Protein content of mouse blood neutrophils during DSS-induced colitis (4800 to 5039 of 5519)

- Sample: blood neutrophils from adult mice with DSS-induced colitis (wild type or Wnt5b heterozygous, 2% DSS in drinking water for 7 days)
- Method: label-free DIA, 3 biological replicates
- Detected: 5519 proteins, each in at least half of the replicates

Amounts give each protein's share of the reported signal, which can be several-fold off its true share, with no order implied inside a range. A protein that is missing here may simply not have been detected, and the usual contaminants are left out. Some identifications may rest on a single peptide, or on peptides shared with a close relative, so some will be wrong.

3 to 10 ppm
gene,description
Aarsd1,Alanyl-tRNA editing protein Aarsd1
Acad10,Acyl-CoA dehydrogenase family member 10
Actr6,Actin-related protein 6
Adprm,Manganese-dependent ADP-ribose/CDP-alcohol diphosphatase
Akap9,A-kinase anchor protein 9
Ankrd49,Ankyrin repeat domain-containing protein 49
Arid4b,AT-rich interactive domain-containing protein 4B
Arid5a,AT-rich interactive domain-containing protein 5A
Arr3,Arrestin-C
Arsk,Arylsulfatase K
Asb7,Ankyrin repeat and SOCS box protein 7
Ascc2,Activating signal cointegrator 1 complex subunit 2
Asph,Aspartyl/asparaginyl beta-hydroxylase
Atg9a,Autophagy-related protein 9A
Bag2,BAG family molecular chaperone regulator 2
Bccip,BRCA2 and CDKN1A-interacting protein
Borcs5,BLOC-1-related complex subunit 5
Btbd1,BTB/POZ domain-containing protein 1
Btd,Biotinidase
Camk2d,Calcium/calmodulin-dependent protein kinase type II subunit delta
Camkk1,Calcium/calmodulin-dependent protein kinase kinase 1
Ccdc126,Coiled-coil domain-containing protein 126
Ccdc88c,Protein Daple
Cdc123,Translation initiation factor eIF2 assembly protein
Cdc42bpg,Serine/threonine-protein kinase MRCK gamma
Cdk17,Cyclin-dependent kinase 17
Cenpn,Centromere protein N
Cenpo,Centromere protein O
Cenpt,Centromere protein T
Cfb,Complement factor B
Chid1,Chitinase domain-containing protein 1
Clasrp,CLK4-associating serine/arginine rich protein
Coa6,Cytochrome c oxidase assembly factor 6 homolog
Commd10,COMM domain-containing protein 10
Cop1,E3 ubiquitin-protein ligase COP1
Coq5,"2-methoxy-6-polyprenyl-1,4-benzoquinol methylase, mitochondrial"
Cp,Ceruloplasmin
Cpeb4,Cytoplasmic polyadenylation element-binding protein 4
Crlf2,Cytokine receptor-like factor 2
Csgalnact2,Chondroitin sulfate N-acetylgalactosaminyltransferase 2
Cxcl5,C-X-C motif chemokine 5
D17h6s53e,Uncharacterized protein C6orf47 homolog
Daxx,Death domain-associated protein 6
Dcaf6,DDB1- and CUL4-associated factor 6
Dcun1d5,DCN1-like protein 5
Def8,Differentially expressed in FDCP 8
Dhrsx,Polyprenol dehydrogenase
Dhx40,Probable ATP-dependent RNA helicase DHX40
Dnajb12,DnaJ homolog subfamily B member 12
Dock1,Dedicator of cytokinesis protein 1
Dpagt1,UDP-N-acetylglucosamine--dolichyl-phosphate N-acetylglucosaminephosphotransferase
Dph7,Diphthine methyltransferase
Dpy19l3,Protein C-mannosyl-transferase DPY19L3
Dusp3,Dual specificity protein phosphatase 3
Dxo,Decapping and exoribonuclease protein
E2f4,Transcription factor E2F4
Ebag9,Receptor-binding cancer antigen expressed on SiSo cells
Eepd1,Endonuclease/exonuclease/phosphatase family domain-containing protein 1
Elp3,Elongator complex protein 3
Emc10,ER membrane protein complex subunit 10
Epc1,Enhancer of polycomb homolog 1
Extl2,Exostosin-like 2
Eya3,Protein phosphatase EYA3
Fahd2a,"Oxaloacetate tautomerase Fahd2a, mitochondrial"
Fam241a,Uncharacterized protein FAM241A
Fbxo28,F-box only protein 28
Ferry3,FERRY endosomal RAB5 effector complex subunit 3
Fhl1,Four and a half LIM domains protein 1
Fig4,Polyphosphoinositide phosphatase
Fiz1,Flt3-interacting zinc finger protein 1
Fn3krp,Ketosamine-3-kinase
Furin,Furin
Gab2,GRB2-associated-binding protein 2
Galnt1,Polypeptide N-acetylgalactosaminyltransferase 1
Galnt4,Polypeptide N-acetylgalactosaminyltransferase 4
Gan,Gigaxonin
Ganc,Neutral alpha-glucosidase C
Ggps1,Geranylgeranyl pyrophosphate synthase
Gle1,mRNA export factor GLE1
Gorasp1,Golgi reassembly-stacking protein 1
H2-Ab1,"H-2 class II histocompatibility antigen, A beta chain"
Haus2,HAUS augmin-like complex subunit 2
Haus5,HAUS augmin-like complex subunit 5
Hebp1,Heme-binding protein 1
Hgh1,Protein HGH1 homolog
Hltf,Helicase-like transcription factor
Hps6,BLOC-2 complex member HPS6
Hpse,Heparanase
Ifitm1,Interferon-induced transmembrane protein 1
Il18r1,Interleukin-18 receptor 1
Irak1,Interleukin-1 receptor-associated kinase 1
Isg20l2,Interferon-stimulated 20 kDa exonuclease-like 2
Kansl3,KAT8 regulatory NSL complex subunit 3
Katna1,Katanin p60 ATPase-containing subunit A1
Kdm7a,Lysine-specific demethylase 7A
Kri1,Protein KRI1 homolog
Las1l,Ribosomal biogenesis protein LAS1L
Lmbrd1,Lysosomal cobalamin transport escort protein LMBD1
Lrrc58,Leucine-rich repeat-containing protein 58
Maoa,Amine oxidase [flavin-containing] A
Marveld1,MARVEL domain-containing protein 1
Mbd3,Methyl-CpG-binding domain protein 3
Mcat,"Malonyl-CoA-acyl carrier protein transacylase, mitochondrial"
Mdc1,Mediator of DNA damage checkpoint protein 1
Meak7,MTOR-associated protein MEAK7
Med14,Mediator of RNA polymerase II transcription subunit 14
Med15,Mediator of RNA polymerase II transcription subunit 15
Med16,Mediator of RNA polymerase II transcription subunit 16
Med23,Mediator of RNA polymerase II transcription subunit 23
Med4,Mediator of RNA polymerase II transcription subunit 4
Mef2d,Myocyte-specific enhancer factor 2D
Megf9,Multiple epidermal growth factor-like domains protein 9
Mettl14,N(6)-adenosine-methyltransferase non-catalytic subunit METTL14
Mettl16,RNA N(6)-adenosine-methyltransferase METTL16
Micall1,MICAL-like protein 1
Micall2,MICAL-like protein 2
Mios,GATOR2 complex protein MIOS
Mmut,"Methylmalonyl-CoA mutase, mitochondrial"
Mrpl15,Large ribosomal subunit protein uL15m
Mrpl46,Large ribosomal subunit protein mL46
Mrpl54,Large ribosomal subunit protein mL54
Mrps2,Small ribosomal subunit protein uS2m
Mrps23,Small ribosomal subunit protein mS23
Mrps7,Small ribosomal subunit protein uS7m
Mtco1,Cytochrome c oxidase subunit 1
Mysm1,Deubiquitinase MYSM1
Mzt1,Mitotic-spindle organizing protein 1
Naa20,N-alpha-acetyltransferase 20
Ncoa6,Nuclear receptor coactivator 6
Neurl3,E3 ubiquitin-protein ligase NEURL3
Nlrc4,NLR family CARD domain-containing protein 4
Nlrp3,"NACHT, LRR and PYD domains-containing protein 3"
Ofd1,Centriole and centriolar satellite protein OFD1
Orc3,Origin recognition complex subunit 3
Orc5,Origin recognition complex subunit 5
P01756,Ig heavy chain V region MOPC 104E
P01786,Ig heavy chain V region MOPC 47A
Pacs2,Phosphofurin acidic cluster sorting protein 2
Pank3,Pantothenate kinase 3
Pde5a,"cGMP-specific 3',5'-cyclic phosphodiesterase"
Pex11b,Peroxisomal membrane protein 11B
Pgk2,Phosphoglycerate kinase 2
Phax,Phosphorylated adapter RNA export protein
Pigx,"GPI alpha-1,4-mannosyltransferase I, stabilizing subunit"
Pih1d1,PIH1 domain-containing protein 1
Plg,Plasminogen
Pnpla8,Calcium-independent phospholipase A2-gamma
Poc1a,POC1 centriolar protein homolog A
Polr2m,DNA-directed RNA polymerase II subunit GRINL1A
Pou2f1,"POU domain, class 2, transcription factor 1"
Ppp1r12b,Protein phosphatase 1 regulatory subunit 12B
Prpf39,Pre-mRNA-processing factor 39
Pus1,Pseudouridylate synthase 1 homolog
Q8R3Y5,Uncharacterized protein C19orf47 homolog
Qtrt1,Queuine tRNA-ribosyltransferase catalytic subunit 1
Rabepk,Rab9 effector protein with kelch motifs
Rbmx2,"RNA-binding motif protein, X-linked 2"
Recql5,ATP-dependent DNA helicase Q5
Relt,Tumor necrosis factor receptor superfamily member 19L
Rilpl2,RILP-like protein 2
Riox1,Ribosomal oxygenase 1
Rnf123,E3 ubiquitin-protein ligase RNF123
Rnf144a,E3 ubiquitin-protein ligase RNF144A
Rnf146,E3 ubiquitin-protein ligase RNF146
rp9,Retinitis pigmentosa 9 protein homolog
Rpp40,Ribonuclease P protein subunit p40
Rprd1a,Regulation of nuclear pre-mRNA domain-containing protein 1A
Rufy3,Protein RUFY3
Serpina1e,Alpha-1-antitrypsin 1-5
Sgf29,SAGA-associated factor 29
Shisa5,Protein shisa-5
Sipa1l2,Signal-induced proliferation-associated 1-like protein 2
Sirt1,NAD-dependent protein deacetylase sirtuin-1
Slc35c1,GDP-fucose transporter 1
Slc40a1,Ferroportin
Slc44a1,Choline transporter-like protein 1
Slfn5,Schlafen family member 5
Smg5,Nonsense-mediated mRNA decay factor SMG5
Smg7,Nonsense-mediated mRNA decay factor SMG7
Smg8,Nonsense-mediated mRNA decay factor SMG8
Smn1,Survival motor neuron protein
Spg11,Spatacsin
Spp1,Osteopontin
Spta1,"Spectrin alpha chain, erythrocytic 1"
Srf,Serum response factor
Stk11,Serine/threonine-protein kinase STK11
Taf1,Transcription initiation factor TFIID subunit 1
Taf7,Transcription initiation factor TFIID subunit 7
Tapbpl,Tapasin-related protein
Tcf20,Transcription factor 20
Tmem41b,Transmembrane protein 41B
Tmem53,Transmembrane protein 53
Tnfsf13b,Tumor necrosis factor ligand superfamily member 13B
Tor2a,Torsin-2A
Trappc6a,Trafficking protein particle complex subunit 6A
Trem1,Triggering receptor expressed on myeloid cells 1
Tsc1,Hamartin
Ttc4,Tetratricopeptide repeat protein 4
Tubgcp4,Gamma-tubulin complex component 4
Txnl4b,Thioredoxin-like protein 4B
Ubap2,Ubiquitin-associated protein 2
Ubn1,Ubinuclein-1
Ubqln4,Ubiquilin-4
Ulk3,Serine/threonine-protein kinase ULK3
Usb1,U6 snRNA phosphodiesterase 1
Usp16,Ubiquitin carboxyl-terminal hydrolase 16
Vps37a,Vacuolar protein sorting-associated protein 37A
Wdr81,WD repeat-containing protein 81
Wdr90,WD repeat-containing protein 90
Xaf1,XIAP-associated factor 1
Xpc,DNA repair protein complementing XP-C cells homolog
Xrcc4,DNA repair protein XRCC4
Yrdc,Threonylcarbamoyl-AMP synthase
Ythdc2,3'-5' RNA helicase YTHDC2
Zcchc2,Zinc finger CCHC domain-containing protein 2
Zdhhc13,Palmitoyltransferase ZDHHC13
Zdhhc5,Palmitoyltransferase ZDHHC5
Zdhhc6,Palmitoyltransferase ZDHHC6
Zfand5,AN1-type zinc finger protein 5
Zfp2/Zscan21,Zinc finger protein ZFP2
Zfp36l2,mRNA decay activator protein ZFP36L2
Zfyve26,Zinc finger FYVE domain-containing protein 26
Zkscan1,Zinc finger protein with KRAB and SCAN domains 1
Znf24,Zinc finger protein 24
Znf319,Zinc finger protein 319
Zng1,Zinc-regulated GTPase metalloprotein activator 1
Zpr1,Zinc finger protein ZPR1

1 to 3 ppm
gene,name
Cptp,Ceramide-1-phosphate transfer protein
Cwf19l2,CWF19-like protein 2
Fut8,"Alpha-(1,6)-fucosyltransferase"
Hells,Lymphocyte-specific helicase
Ilvbl,2-hydroxyacyl-CoA lyase 2
Lsm10,U7 snRNA-associated Sm-like protein LSm10
Mrpl47,Large ribosomal subunit protein uL29m
Nmb,Neuromedin-B
Rnpc3,RNA-binding region-containing protein 3
Trim14,Tripartite motif-containing protein 14
Wbp4,WW domain-binding protein 4
Zbtb14,Zinc finger and BTB domain-containing protein 14
Znf687,Zinc finger protein 687